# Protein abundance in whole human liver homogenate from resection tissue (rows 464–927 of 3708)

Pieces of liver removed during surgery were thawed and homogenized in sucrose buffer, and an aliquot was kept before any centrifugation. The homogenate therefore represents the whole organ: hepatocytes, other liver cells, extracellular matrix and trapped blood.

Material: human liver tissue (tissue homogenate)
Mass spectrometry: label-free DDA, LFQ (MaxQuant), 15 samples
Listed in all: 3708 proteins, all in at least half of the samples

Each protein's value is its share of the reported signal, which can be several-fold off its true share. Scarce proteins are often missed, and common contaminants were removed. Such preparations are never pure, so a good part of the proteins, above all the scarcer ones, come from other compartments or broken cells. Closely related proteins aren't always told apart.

IGLL5 [A0A087WYR4]: 0.036%; CYP8B1 [Q9UNU6]: 0.036%, usual location: endoplasmic reticulum and microsome membrane; CAND1 [Q86VP6]: 0.036%, usual location: cytoplasm and nucleus; PCCB [P05166]: 0.036%, usual location: mitochondrion; DDAH1 [O94760]: 0.036%; APRT [P07741]: 0.036%, usual location: cytoplasm; SEC23A [Q15436]: 0.035%, usual location: cytoplasmic vesicle and copii-coated vesicle membrane; PGLS [O95336]: 0.035%, usual location: cytoplasm; CCT3 [P49368]: 0.035%, usual location: cytoplasm; HPX [P02790]: 0.035%, usual location: secreted; RPLP2 [P05387]: 0.035%; GC [P02774]: 0.035%, usual location: secreted; EIF3A [Q14152]: 0.035%, usual location: cytoplasm; ACSL5 [Q9ULC5]: 0.034%, usual location: mitochondrion and endoplasmic reticulum; MOGS [Q13724]: 0.034%, usual location: endoplasmic reticulum; GCDH [Q92947]: 0.034%, usual location: mitochondrion; RPS13 [P62277]: 0.034%, usual location: cytoplasm and nucleus; ATP5MG [O75964]: 0.034%, usual location: mitochondrion; APOA2 [P02652]: 0.034%, usual location: secreted; MYL12B [O14950]: 0.034%; LONP1 [P36776]: 0.034%, usual location: mitochondrion; RPL13A [P40429]: 0.034%, usual location: cytoplasm; C11orf54 [Q9H0W9]: 0.033%, usual location: nucleus and cytoplasm; CCT5 [P48643]: 0.033%, usual location: cytoplasm and cytoskeleton.
SEC31A [O94979]: 0.033%, usual location: cytoplasm and cytoplasmic vesicle; CALD1 [Q05682]: 0.033%, usual location: cytoplasm and cytoskeleton; COPG1 [Q9Y678]: 0.033%, usual location: cytoplasm and Golgi; LRP1 [Q07954]: 0.032%, usual location: cell membrane and membrane; LTA4H [P09960]: 0.032%, usual location: cytoplasm; RPL5 [P46777]: 0.032%, usual location: cytoplasm and nucleus; RPL8 [P62917]: 0.032%, usual location: cytoplasm; PPP2R1A [P30153]: 0.032%, usual location: cytoplasm and nucleus; CYCS [P99999]: 0.032%, usual location: mitochondrion; RAB1A [P62820]: 0.032%, usual location: Golgi and endoplasmic reticulum; RPS16 [P62249]: 0.032%, usual location: cytoplasm and nucleus; RPL15 [P61313]: 0.032%, usual location: cytoplasm; GLO1 [Q04760]: 0.032%; GDA [Q9Y2T3]: 0.032%; COPB1 [P53618]: 0.032%, usual location: cytoplasm and Golgi; BCAP31 [P51572]: 0.031%, usual location: endoplasmic reticulum; NDUFA4 [O00483]: 0.031%, usual location: mitochondrion; TCP1 [P17987]: 0.031%, usual location: cytoplasm and cytosol; UGT1A1 [P22309]: 0.031%, usual location: endoplasmic reticulum and cytoplasm; SLC25A20 [O43772]: 0.031%, usual location: mitochondrion; CCT4 [P50991]: 0.031%, usual location: cytoplasm and melanosome; PRKDC [P78527]: 0.031%, usual location: nucleus and nucleolus; XRCC6 [P12956]: 0.031%, usual location: nucleus and chromosome; RPL17 [P18621]: 0.031%, usual location: cytoplasm.
ST13/ST13P5 [P50502]: 0.031%, usual location: cytoplasm; RPL14 [P50914]: 0.031%, usual location: cytoplasm; CCT6A [P40227]: 0.031%, usual location: cytoplasm; DHTKD1 [Q96HY7]: 0.031%, usual location: mitochondrion; CCT8 [P50990]: 0.031%, usual location: cytoplasm and cytoskeleton; PNP [P00491]: 0.031%, usual location: cytoplasm; RPS6 [P62753]: 0.03%, usual location: cytoplasm and nucleus; RPS17 [P08708]: 0.03%, usual location: cytoplasm and nucleus; PKM [P14618]: 0.03%, usual location: cytoplasm and nucleus; OGDHL [Q9ULD0]: 0.03%, usual location: mitochondrion; SCCPDH [Q8NBX0]: 0.03%; HSD17B12 [Q53GQ0]: 0.03%, usual location: endoplasmic reticulum; CTNNB1 [P35222]: 0.03%, usual location: cytoplasm and nucleus; PECR [Q9BY49]: 0.03%, usual location: peroxisome; FDPS [P14324]: 0.03%, usual location: cytoplasm; RPL35A [P18077]: 0.03%, usual location: cytoplasm; UGGT1 [Q9NYU2]: 0.03%, usual location: endoplasmic reticulum; CPT1A [P50416]: 0.03%, usual location: mitochondrion; XRCC5 [P13010]: 0.03%, usual location: nucleus and nucleolus; HSD17B11 [Q8NBQ5]: 0.03%, usual location: endoplasmic reticulum and lipid droplet; AKR7A2 [O43488]: 0.03%, usual location: mitochondrion and Golgi; ECHDC3 [Q96DC8]: 0.029%, usual location: mitochondrion; HSD17B8 [Q92506]: 0.029%, usual location: mitochondrion; ANPEP [P15144]: 0.029%, usual location: cell membrane.
DHRS4 [Q9BTZ2]: 0.029%, usual location: peroxisome and nucleus; CAPN1 [P07384]: 0.029%, usual location: cytoplasm and cell membrane; PGM2 [Q96G03]: 0.029%, usual location: cytoplasm and cytosol; RARS1 [P54136]: 0.029%, usual location: cytoplasm and cytosol; PDIA5 [Q14554]: 0.029%, usual location: endoplasmic reticulum; SPR [P35270]: 0.029%, usual location: cytoplasm; RPS5 [P46782]: 0.029%, usual location: cytoplasm and nucleus; CS [O75390]: 0.029%, usual location: mitochondrion; DLST [P36957]: 0.029%, usual location: mitochondrion and nucleus; AP2B1 [P63010]: 0.029%, usual location: cell membrane and membrane; CSE1L [P55060]: 0.029%, usual location: cytoplasm and nucleus; HMGB1/HMGB1P1 [P09429]: 0.029%, usual location: nucleus and chromosome; MYL6 [P60660]: 0.029%; IGLC2/IGLC3/IGLC6 [P0DOY2]: 0.028%, usual location: secreted and cell membrane; EPRS1 [P07814]: 0.028%, usual location: cytoplasm and cytosol; ARF4 [P18085]: 0.028%, usual location: Golgi and membrane; SEC61A1/SEC61A2 [P61619]: 0.028%, usual location: endoplasmic reticulum; PCBP1 [Q15365]: 0.028%, usual location: nucleus and cytoplasm; DDB1 [Q16531]: 0.028%, usual location: cytoplasm and nucleus; AP2A2 [O94973]: 0.028%, usual location: cell membrane and membrane; TARS1 [P26639]: 0.028%, usual location: cytoplasm; GNAI2 [P04899]: 0.028%, usual location: cytoplasm and cytoskeleton; SPTBN2 [O15020]: 0.028%, usual location: cytoplasm and cytoskeleton; SUOX [P51687]: 0.028%, usual location: mitochondrion.
HNRNPU [Q00839]: 0.028%, usual location: nucleus and chromosome; CP [P00450]: 0.027%, usual location: secreted; CCT7 [Q99832]: 0.027%, usual location: cytoplasm; TXNDC5 [Q8NBS9]: 0.027%, usual location: endoplasmic reticulum; PRKAR2A [P13861]: 0.027%, usual location: cytoplasm and cell membrane; DSP [P15924]: 0.027%, usual location: cell junction and desmosome; SERPINA3 [P01011]: 0.027%, usual location: secreted; HNRNPC [P07910]: 0.027%, usual location: nucleus; ITIH4 [Q14624]: 0.027%, usual location: secreted; CLU [P10909]: 0.027%, usual location: secreted and cytoplasm; SPRYD4 [Q8WW59]: 0.027%; IGKV3-20 [P01619]: 0.027%, usual location: secreted and cell membrane; GNB1 [P62873]: 0.027%; GUSB [P08236]: 0.027%, usual location: lysosome; DHX9 [Q08211]: 0.027%, usual location: nucleus and nucleoplasm; CTSB [P07858]: 0.027%, usual location: lysosome and melanosome; AMDHD1 [Q96NU7]: 0.027%; HDHD3 [Q9BSH5]: 0.027%; GCLC [P48506]: 0.027%; SLC25A11 [Q02978]: 0.026%, usual location: mitochondrion; HNMT [P50135]: 0.026%, usual location: cytoplasm; TECR [Q9NZ01]: 0.026%, usual location: endoplasmic reticulum; PON3 [Q15166]: 0.026%, usual location: secreted and extracellular space; MYH14 [Q7Z406]: 0.026%.
ERP44 [Q9BS26]: 0.026%, usual location: endoplasmic reticulum; RPL11 [P62913]: 0.026%, usual location: nucleus and nucleolus; APCS [P02743]: 0.026%, usual location: secreted; IQGAP1 [P46940]: 0.026%, usual location: cell membrane and nucleus; LTF [P02788]: 0.026%, usual location: secreted and cytoplasmic granule; ACACB [O00763]: 0.026%, usual location: mitochondrion; RPL10A [P62906]: 0.026%, usual location: cytoplasm; CTSZ [Q9UBR2]: 0.026%, usual location: lysosome; SERPINB1 [P30740]: 0.026%, usual location: secreted and cytoplasm; ARPC2 [O15144]: 0.026%, usual location: cytoplasm and cytoskeleton; ANXA7 [P20073]: 0.026%; PDCD6IP [Q8WUM4]: 0.026%, usual location: cytoplasm and cytosol; CTNND1 [O60716]: 0.026%, usual location: cell junction and adherens junction; COX5A [P20674]: 0.025%, usual location: mitochondrion; PAICS [P22234]: 0.025%; KPNB1 [Q14974]: 0.025%, usual location: cytoplasm and nucleus; USO1 [O60763]: 0.025%, usual location: cytoplasm and cytosol; VDAC2 [P45880]: 0.025%, usual location: mitochondrion and membrane; PSMA6 [P60900]: 0.025%, usual location: cytoplasm and nucleus; VARS1 [P26640]: 0.025%; PSMA2 [P25787]: 0.025%, usual location: cytoplasm and nucleus; RPL19 [P84098]: 0.025%, usual location: cytoplasm; MPO [P05164]: 0.025%, usual location: lysosome; STIP1 [P31948]: 0.025%, usual location: cytoplasm and nucleus.
RPS20 [P60866]: 0.025%, usual location: cytoplasm; HDGF [P51858]: 0.025%, usual location: nucleus and cytoplasm; RPS14 [P62263]: 0.025%, usual location: cytoplasm and nucleus; UQCRFS1/UQCRFS1P1 [P47985]: 0.025%, usual location: mitochondrion; TRAP1 [Q12931]: 0.025%, usual location: mitochondrion; AKR1C3 [P42330]: 0.025%, usual location: cytoplasm; DARS1 [P14868]: 0.025%, usual location: cytoplasm and cytosol; ACSM2A [Q08AH3]: 0.025%, usual location: mitochondrion; DDX39B [Q13838]: 0.024%, usual location: nucleus and cytoplasm; COPB2 [P35606]: 0.024%, usual location: cytoplasm and cytosol; RPS19 [P39019]: 0.024%, usual location: cytoplasm and nucleus; ACTR3 [P61158]: 0.024%, usual location: cytoplasm and cytoskeleton; LDHD [Q86WU2]: 0.024%, usual location: mitochondrion; SFPQ [P23246]: 0.024%, usual location: nucleus and cytoplasm; RAB14 [P61106]: 0.024%, usual location: recycling endosome and early endosome membrane; PSMD2 [Q13200]: 0.024%; DHRS1 [Q96LJ7]: 0.024%, usual location: endoplasmic reticulum; LASP1 [Q14847]: 0.024%, usual location: cytoplasm and cell cortex; B4DLN1 (Mitochondrial dicarboxylate carrier): 0.024%; HNRNPA3 [P51991]: 0.024%, usual location: nucleus; SYNCRIP [O60506]: 0.024%, usual location: cytoplasm and microsome; AGXT2 [Q9BYV1]: 0.024%, usual location: mitochondrion; SAR1B [Q9Y6B6]: 0.024%, usual location: endoplasmic reticulum and Golgi; ISOC1 [Q96CN7]: 0.024%.
SARS1 [P49591]: 0.024%, usual location: cytoplasm and nucleus; EEF1D [P29692]: 0.024%, usual location: nucleus; COL18A1 [P39060]: 0.024%, usual location: secreted and extracellular space; EEF1B2 [P24534]: 0.024%; RAN [P62826]: 0.024%, usual location: nucleus and cytoplasm; RPL26 [P61254]: 0.024%, usual location: cytoplasm; SQOR [Q9Y6N5]: 0.023%, usual location: mitochondrion; MPC2 [O95563]: 0.023%, usual location: mitochondrion; RPL18A [Q02543]: 0.023%, usual location: cytoplasm; TTR [P02766]: 0.023%, usual location: secreted and cytoplasm; ATIC [P31939]: 0.023%, usual location: cytoplasm and cytosol; MLEC [Q14165]: 0.023%, usual location: endoplasmic reticulum; COX5B [P10606]: 0.023%, usual location: mitochondrion; PTMS [P20962]: 0.023%; LMNB1 [P20700]: 0.023%, usual location: nucleus; PTBP1 [P26599]: 0.023%, usual location: nucleus; RPL23A [P62750]: 0.023%, usual location: cytoplasm and nucleus; RPL24 [P83731]: 0.023%, usual location: cytoplasm; DBT [P11182]: 0.023%, usual location: mitochondrion; NDUFA9 [Q16795]: 0.023%, usual location: mitochondrion; PCK1 [P35558]: 0.023%, usual location: cytoplasm and cytosol; RAB7A [P51149]: 0.023%, usual location: cytoplasmic vesicle and phagosome membrane; PSMB1 [P20618]: 0.023%, usual location: cytoplasm and nucleus; RAB11B [Q15907]: 0.023%, usual location: recycling endosome membrane and cytoplasmic vesicle.
QARS1 [P47897]: 0.023%, usual location: cytoplasm and cytosol; GGT5 [P36269]: 0.022%, usual location: membrane; PSMA5 [P28066]: 0.022%, usual location: cytoplasm and nucleus; APOC1 [P02654]: 0.022%, usual location: secreted; EZR [P15311]: 0.022%, usual location: apical cell membrane and cell projection; PCYT2 [Q99447]: 0.022%; GSR [P00390]: 0.022%, usual location: mitochondrion and cytoplasm; GAA [P10253]: 0.022%, usual location: lysosome; CSTB [P04080]: 0.022%, usual location: cytoplasm and nucleus; TMT1B [Q6UX53]: 0.022%, usual location: endoplasmic reticulum and lipid droplet; LMAN2 [Q12907]: 0.022%, usual location: endoplasmic reticulum and Golgi; ACSM3 [Q53FZ2]: 0.022%, usual location: mitochondrion; MAP4 [E7EVA0]: 0.022%; RDX [P35241]: 0.022%, usual location: cell membrane and cytoplasm; TPP2 [P29144]: 0.022%, usual location: cytoplasm and nucleus; CLYBL [Q8N0X4]: 0.022%, usual location: mitochondrion; SLCO1B1 [Q9Y6L6]: 0.021%, usual location: basolateral cell membrane and basal cell membrane; ALDOC [P09972]: 0.021%; ANXA1 [P04083]: 0.021%, usual location: nucleus and cytoplasm; TTC38 [Q5R3I4]: 0.021%; EBP [Q15125]: 0.021%, usual location: endoplasmic reticulum and nucleus; RPL27 [P61353]: 0.021%, usual location: cytoplasm and cytosol; PSMB4 [P28070]: 0.021%, usual location: cytoplasm and nucleus; RPL21 [P46778]: 0.021%, usual location: cytoplasm and cytosol.
EML4 [Q9HC35]: 0.021%, usual location: cytoplasm and cytoskeleton; ASGR1 [P07306]: 0.021%, usual location: membrane and secreted; RPL27A [P46776]: 0.021%, usual location: cytoplasm; HNRNPF [P52597]: 0.021%, usual location: nucleus and nucleoplasm; HBG1 [P69891]: 0.021%; HSD17B2 [P37059]: 0.021%, usual location: endoplasmic reticulum; ERLIN2 [O94905]: 0.021%, usual location: endoplasmic reticulum; RPL9 [P32969]: 0.021%, usual location: cytoplasm; RPL23 [P62829]: 0.021%, usual location: cytoplasm; ACSS3 [Q9H6R3]: 0.021%, usual location: mitochondrion; EMILIN1 [Q9Y6C2]: 0.021%, usual location: secreted and extracellular space; TPM4 [P67936]: 0.021%, usual location: cytoplasm and cytoskeleton; RPL34 [P49207]: 0.021%, usual location: cytoplasm and cytosol; TTC36 [A6NLP5]: 0.02%; RBMX [P38159]: 0.02%, usual location: nucleus; RNH1 [P13489]: 0.02%, usual location: cytoplasm and nucleus; NDUFV1 [P49821]: 0.02%, usual location: mitochondrion; PYGB [P11216]: 0.02%; SERPING1 [P05155]: 0.02%, usual location: secreted; RNPEP [Q9H4A4]: 0.02%, usual location: secreted; RHOA [P61586]: 0.02%, usual location: cell membrane and cytoplasm; TMED2 [Q15363]: 0.02%, usual location: cytoplasmic vesicle membrane and cytoplasmic vesicle; FERMT2 [Q96AC1]: 0.02%, usual location: cytoplasm and cell cortex; RPL10/RPL10L [P27635]: 0.02%, usual location: cytoplasm.
PDHA1 [P08559]: 0.02%, usual location: mitochondrion; MIF [P14174]: 0.02%, usual location: secreted and cytoplasm; PSMD1 [Q99460]: 0.02%; KTN1 [Q86UP2]: 0.02%, usual location: endoplasmic reticulum; APOC3 [P02656]: 0.02%, usual location: secreted; UGT1A6 [P19224]: 0.02%, usual location: microsome and endoplasmic reticulum; ARSL [P51690]: 0.02%, usual location: Golgi; RAP1B/RAP1BL [P61224]: 0.02%, usual location: cell membrane and cytoplasm; CKAP4 [Q07065]: 0.02%, usual location: endoplasmic reticulum and cell membrane; RAB6A [P20340]: 0.02%, usual location: Golgi and cytoplasmic vesicle; CTSG [P08311]: 0.02%, usual location: cell membrane and cytoplasmic granule; PPIF [P30405]: 0.02%, usual location: mitochondrion; IARS2 [Q9NSE4]: 0.02%, usual location: mitochondrion; PPA2 [Q9H2U2]: 0.02%, usual location: mitochondrion; ITIH1 [P19827]: 0.02%, usual location: secreted; C4BPA [P04003]: 0.019%, usual location: secreted; RPL31 [P62899]: 0.019%, usual location: cytoplasm; STBD1 [O95210]: 0.019%, usual location: preautophagosomal structure membrane and endoplasmic reticulum; PSMA4 [P25789]: 0.019%, usual location: cytoplasm and nucleus; RPS26/RPS26P11 [P62854]: 0.019%, usual location: cytoplasm and cytosol; HOGA1 [Q86XE5]: 0.019%, usual location: mitochondrion; MGST2 [Q99735]: 0.019%, usual location: endoplasmic reticulum and microsome membrane; REEP5 [Q00765]: 0.019%, usual location: endoplasmic reticulum and sarcoplasmic reticulum membrane; MCCC1 [Q96RQ3]: 0.019%, usual location: mitochondrion.
RPL32 [P62910]: 0.019%, usual location: cytoplasm; COX6C [P09669]: 0.019%, usual location: mitochondrion; COL14A1 [Q05707]: 0.019%, usual location: secreted and extracellular space; GLOD4 [Q9HC38]: 0.019%, usual location: mitochondrion; PHYH [O14832]: 0.019%, usual location: peroxisome; EIF4G1 [Q04637]: 0.019%, usual location: cytoplasm and nucleus; CFB [P00751]: 0.019%, usual location: secreted and cell surface; DAO [P14920]: 0.019%, usual location: peroxisome and cytoplasm; TAGLN2 [P37802]: 0.019%; RPL29 [P47914]: 0.019%, usual location: cytoplasm; ECHDC1 [Q9NTX5]: 0.019%, usual location: cytoplasm and cytosol; GSTT1 [P30711]: 0.019%, usual location: cytoplasm; CARHSP1 [Q9Y2V2]: 0.019%, usual location: cytoplasm and p-body; LGALS4 [P56470]: 0.019%; FKBP2 [P26885]: 0.019%, usual location: endoplasmic reticulum; GSN [P06396]: 0.019%, usual location: cytoplasm and cytoskeleton; RPS23 [P62266]: 0.019%, usual location: cytoplasm and cytosol; AOC3 [Q16853]: 0.019%, usual location: cell membrane; ACSM5 [Q6NUN0]: 0.018%, usual location: mitochondrion; ABCC6 [A0A0G2JMG3]: 0.018%; DHCR24 [Q15392]: 0.018%, usual location: endoplasmic reticulum and Golgi; ITIH2 [P19823]: 0.018%, usual location: secreted; A1BG [P04217]: 0.018%, usual location: secreted; GSS [P48637]: 0.018%.
GLUL [P15104]: 0.018%, usual location: cytoplasm and cytosol; ATP1B1 [P05026]: 0.018%, usual location: cell membrane and apical cell membrane; ARPC4 [P59998]: 0.018%, usual location: cytoplasm and cytoskeleton; PRPS1 [P60891]: 0.018%; PSMB3 [P49720]: 0.018%, usual location: cytoplasm and nucleus; IGHG2 [P01859]: 0.018%, usual location: secreted and cell membrane; TMEM205 [Q6UW68]: 0.018%, usual location: membrane; GALM [Q96C23]: 0.018%, usual location: cytoplasm; SRPRA [P08240]: 0.018%, usual location: endoplasmic reticulum; NIT1 [Q86X76]: 0.018%, usual location: mitochondrion and cytoplasm; PSMD11 [O00231]: 0.018%, usual location: nucleus and cytoplasm; BPHL [Q86WA6]: 0.018%, usual location: mitochondrion; ARCN1 [P48444]: 0.018%, usual location: cytoplasm and Golgi; PXMP2 [Q9NR77]: 0.018%, usual location: peroxisome; ACTR2 [P61160]: 0.018%, usual location: cytoplasm and cytoskeleton; DNPEP [Q9ULA0]: 0.018%, usual location: cytoplasm; COASY [Q13057]: 0.018%, usual location: cytoplasm and mitochondrion; BDH2 [Q9BUT1]: 0.018%, usual location: cytoplasm; ARHGDIB [P52566]: 0.018%, usual location: cytoplasm and cytosol; LUM [P51884]: 0.018%, usual location: secreted and extracellular space; RPL12 [P30050]: 0.018%, usual location: cytoplasm; PAPSS2 [O95340]: 0.018%; DNPH1 [O43598]: 0.018%, usual location: cytoplasm and nucleus; VPS35 [Q96QK1]: 0.018%, usual location: cytoplasm and membrane.
DPP3 [Q9NY33]: 0.018%, usual location: cytoplasm and cytosol; ESYT1 [Q9BSJ8]: 0.018%, usual location: endoplasmic reticulum and cell membrane; CPNE3 [O75131]: 0.018%, usual location: nucleus and cytoplasm; GCN1 [Q92616]: 0.018%, usual location: cytoplasm; SEPTIN2 [Q15019]: 0.018%, usual location: cytoplasm and cytoskeleton; HACD3 [Q9P035]: 0.018%, usual location: endoplasmic reticulum; H3BN98 (40S ribosomal protein S15a): 0.017%; PSMD3 [O43242]: 0.017%; UGT1A9/UGT1A8/UGT1A10 [O60656]: 0.017%, usual location: endoplasmic reticulum; RAC1/RAC3 [P63000]: 0.017%, usual location: cell membrane and melanosome; TXNRD2 [Q9NNW7]: 0.017%, usual location: mitochondrion; ANP32A [P39687]: 0.017%, usual location: nucleus and cytoplasm; ERGIC1 [Q969X5]: 0.017%, usual location: endoplasmic reticulum and Golgi; CFL2 [Q9Y281]: 0.017%, usual location: nucleus and cytoplasm; PSMC6 [P62333]: 0.017%, usual location: cytoplasm and nucleus; IGHM [P01871]: 0.017%, usual location: secreted and cell membrane; CYC1 [P08574]: 0.017%, usual location: mitochondrion; TMED10 [P49755]: 0.017%, usual location: endoplasmic reticulum and Golgi; MYO1C [O00159]: 0.017%, usual location: cytoplasm and nucleus; HPGD [P15428]: 0.017%, usual location: cytoplasm; PPA1 [Q15181]: 0.017%, usual location: cytoplasm; ISOC2 [Q96AB3]: 0.017%, usual location: cytoplasm and nucleus; PRODH2 [Q9UF12]: 0.017%; PSMC5 [P62195]: 0.017%, usual location: cytoplasm and nucleus.
LGALS1 [P09382]: 0.017%, usual location: secreted and extracellular space; SCARB2 [Q14108]: 0.017%, usual location: lysosome; NQO2 [P16083]: 0.017%, usual location: cytoplasm; XYLB [O75191]: 0.017%; RPL28 [P46779]: 0.017%, usual location: cytoplasm; EHD3 [Q9NZN3]: 0.017%, usual location: recycling endosome membrane and cell membrane; EPS8L2 [Q9H6S3]: 0.017%, usual location: cytoplasm and cell projection; SEC22B [O75396]: 0.017%, usual location: endoplasmic reticulum and Golgi; FSCN1 [Q16658]: 0.017%, usual location: cytoplasm and cytosol; SPTA1 [P02549]: 0.017%, usual location: cytoplasm and cytoskeleton; SURF4 [O15260]: 0.017%, usual location: endoplasmic reticulum and Golgi; CAPNS1 [P04632]: 0.017%, usual location: cytoplasm and cell membrane; RCN1 [Q15293]: 0.017%, usual location: endoplasmic reticulum; HINT2 [Q9BX68]: 0.017%, usual location: mitochondrion; USP5 [P45974]: 0.016%, usual location: cytoplasm and stress granule; AKR1C2 [P52895]: 0.016%, usual location: cytoplasm and cytosol; GFPT1 [Q06210]: 0.016%; SEC61B [P60468]: 0.016%, usual location: endoplasmic reticulum; ILVBL [A1L0T0]: 0.016%, usual location: endoplasmic reticulum; HNRNPD [Q14103]: 0.016%, usual location: nucleus and cytoplasm; YBX1 [P67809]: 0.016%, usual location: cytoplasm and nucleus; GALT [P07902]: 0.016%; COX7A2 [P14406]: 0.016%, usual location: mitochondrion; STOML2 [Q9UJZ1]: 0.016%, usual location: cell membrane and mitochondrion.
CFH [P08603]: 0.016%, usual location: secreted; KNG1 [P01042]: 0.016%, usual location: secreted and extracellular space; LACTB [P83111]: 0.016%, usual location: mitochondrion; ATP5IF1 [Q9UII2]: 0.016%, usual location: mitochondrion; BGN [P21810]: 0.016%, usual location: secreted and extracellular space; HNRNPL [P14866]: 0.016%, usual location: nucleus and nucleoplasm; FDXR [P22570]: 0.016%, usual location: mitochondrion; TAGLN [Q01995]: 0.016%, usual location: cytoplasm; RPS24 [P62847]: 0.016%, usual location: cytoplasm and nucleus; STAT3 [P40763]: 0.016%, usual location: cytoplasm and nucleus; ADK [P55263]: 0.016%, usual location: nucleus and cytoplasm; RAB5C [P51148]: 0.016%, usual location: cell membrane and early endosome membrane; PRKAG1 [P54619]: 0.016%; CLIC1 [O00299]: 0.016%, usual location: nucleus and cytoplasm; NUDT5 [Q9UKK9]: 0.016%, usual location: nucleus; BCKDHA [P12694]: 0.016%, usual location: mitochondrion; RPS25 [P62851]: 0.016%, usual location: cytoplasm; VAPA [Q9P0L0]: 0.016%, usual location: endoplasmic reticulum and cell membrane; ITGA1 [P56199]: 0.016%, usual location: membrane; HSPA4 [P34932]: 0.016%, usual location: cytoplasm; DIAPH1 [O60610]: 0.016%, usual location: cell membrane and cell projection; HLA-A [P04439]: 0.016%, usual location: cell membrane and endoplasmic reticulum; ATP5MF [P56134]: 0.016%, usual location: mitochondrion; DDX17 [Q92841]: 0.016%, usual location: nucleus and nucleolus.
ACSS2 [Q9NR19]: 0.016%, usual location: cytoplasm and cytosol; VDAC3 [Q9Y277]: 0.016%, usual location: mitochondrion and membrane; ATP6V1A [P38606]: 0.015%, usual location: cytoplasm and cytosol; RDH11 [Q8TC12]: 0.015%, usual location: endoplasmic reticulum; S100A6 [P06703]: 0.015%, usual location: nucleus and cytoplasm; RPL35 [P42766]: 0.015%, usual location: cytoplasm; MTDH [Q86UE4]: 0.015%, usual location: endoplasmic reticulum and nucleus; PGRMC2 [O15173]: 0.015%, usual location: membrane and nucleus; PEPD [P12955]: 0.015%; TOMM70 [O94826]: 0.015%, usual location: mitochondrion; DAD1 [P61803]: 0.015%, usual location: endoplasmic reticulum; AK1 [P00568]: 0.015%, usual location: cytoplasm; VAT1 [Q99536]: 0.015%, usual location: cytoplasm and mitochondrion; PDXK [O00764]: 0.015%, usual location: cytoplasm and cytosol; SLC25A15 [Q9Y619]: 0.015%, usual location: mitochondrion; ACLY [P53396]: 0.015%, usual location: cytoplasm and cytosol; SERBP1 [Q8NC51]: 0.015%, usual location: cytoplasm and nucleus; CYB5R1 [Q9UHQ9]: 0.015%, usual location: membrane; FKBP3 [Q00688]: 0.015%, usual location: nucleus; RPS28 [P62857]: 0.015%, usual location: cytoplasm and cytosol; ITPR2 [Q14571]: 0.015%, usual location: endoplasmic reticulum and cytoplasmic vesicle; NAPA [P54920]: 0.015%, usual location: cell membrane; MPC1 [Q9Y5U8]: 0.015%, usual location: mitochondrion; VAPB [O95292]: 0.015%, usual location: endoplasmic reticulum.
DPYD [Q12882]: 0.015%, usual location: cytoplasm; FAHD2A/FAHD2B [Q96GK7]: 0.015%, usual location: mitochondrion; RBM10 [P98175]: 0.015%, detected in 13 of 15, usual location: nucleus; GAMT [Q14353]: 0.015%; SRPRB [Q9Y5M8]: 0.015%, usual location: endoplasmic reticulum; SPTB [P11277]: 0.015%, usual location: cytoplasm and cytoskeleton; UQCRB [P14927]: 0.015%, usual location: mitochondrion; C1QBP [Q07021]: 0.015%, usual location: mitochondrion and nucleus; PSMC2 [P35998]: 0.015%, usual location: cytoplasm; APOL2 [J3KQL8]: 0.015%; GGH [Q92820]: 0.015%, usual location: secreted and extracellular space; LDHB [P07195]: 0.015%, usual location: cytoplasm and mitochondrion; MIA3 [Q5JRA6]: 0.015%, usual location: endoplasmic reticulum; MVD [P53602]: 0.015%, usual location: cytoplasm; PSMB6 [P28072]: 0.014%, usual location: cytoplasm and nucleus; MATR3 [P43243]: 0.014%, usual location: nucleus; FECH [P22830]: 0.014%, usual location: mitochondrion; RPS10-NUDT3 [S4R435]: 0.014%; COX6B1 [P14854]: 0.014%, usual location: mitochondrion; RETSAT [Q6NUM9]: 0.014%, usual location: endoplasmic reticulum; HMGCS1 [Q01581]: 0.014%, usual location: cytoplasm; MMAB [Q96EY8]: 0.014%, usual location: mitochondrion; PDLIM5 [Q96HC4]: 0.014%, usual location: postsynaptic density and presynapse; TPM1 [Q6ZN40]: 0.014%.
TNXB [P22105]: 0.014%, usual location: secreted and extracellular space; RPS12 [P25398]: 0.014%, usual location: cytoplasm and nucleus; HNRNPH2 [P55795]: 0.014%, usual location: nucleus and nucleoplasm; DECR2 [Q9NUI1]: 0.014%, usual location: peroxisome; MTHFS [P49914]: 0.014%, usual location: cytoplasm; PRXL2A [Q9BRX8]: 0.014%, usual location: cytoplasm and secreted; PA2G4 [Q9UQ80]: 0.014%, usual location: cytoplasm and nucleus; RPS15 [P62841]: 0.014%, usual location: cytoplasm; UBE2N [P61088]: 0.014%, usual location: nucleus and cytoplasm; NDUFS3 [O75489]: 0.014%, usual location: mitochondrion; GMPPA [Q96IJ6]: 0.014%, usual location: cytoplasm; AFG3L2 [Q9Y4W6]: 0.014%, usual location: mitochondrion; KMO [O15229]: 0.014%, usual location: mitochondrion; DPYSL2 [Q16555]: 0.014%, usual location: cytoplasm and cytosol; YWHAQ [P27348]: 0.014%, usual location: cytoplasm; TAF15 [Q92804]: 0.014%, usual location: nucleus and cytoplasm; HEBP1 [Q9NRV9]: 0.014%, usual location: cytoplasm; KYNU [Q16719]: 0.014%, usual location: cytoplasm and cytosol; GLRX [P35754]: 0.014%, usual location: cytoplasm; CAPZB [P47756]: 0.013%, usual location: cytoplasm and cytoskeleton; NDUFS2 [O75306]: 0.013%, usual location: mitochondrion; LRRC59 [Q96AG4]: 0.013%, usual location: microsome membrane and endoplasmic reticulum; KARS1 [Q15046]: 0.013%, usual location: cytoplasm and cytosol; SSR1 [P43307]: 0.013%, usual location: endoplasmic reticulum.
PSMB5 [P28074]: 0.013%, usual location: cytoplasm and nucleus; USP9X [Q93008]: 0.013%, usual location: cytoplasm and cytosol; ATL3 [Q6DD88]: 0.013%, usual location: endoplasmic reticulum; PRKAR1A [P10644]: 0.013%, usual location: cell membrane; HDAC6 [Q9UBN7]: 0.013%, usual location: cytoplasm and cytoskeleton; DHCR7 [Q9UBM7]: 0.013%, usual location: endoplasmic reticulum; APEX1 [P27695]: 0.013%, usual location: nucleus and nucleolus; CHDH [Q8NE62]: 0.013%, usual location: mitochondrion.